Danio rerio rbm4.1 RNA-binding protein 4.1

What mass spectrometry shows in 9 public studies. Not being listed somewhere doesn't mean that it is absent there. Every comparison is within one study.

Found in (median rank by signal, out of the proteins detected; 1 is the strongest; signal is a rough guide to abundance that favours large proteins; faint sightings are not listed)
- embryo  #710 of 4600 (2 studies, 630 to 790)
- larva  #920 of 3700 (2 studies, 510 to 1300)
- brain  #550 of 800 (1 study)
- PAC2 cells  #2000 of 6400 (1 study)
- endothelial cells  #1200 of 2000 (1 study)
- larval trunk  #2800 of 5700 (1 study)
- atrium  #3700 of 5300 (1 study)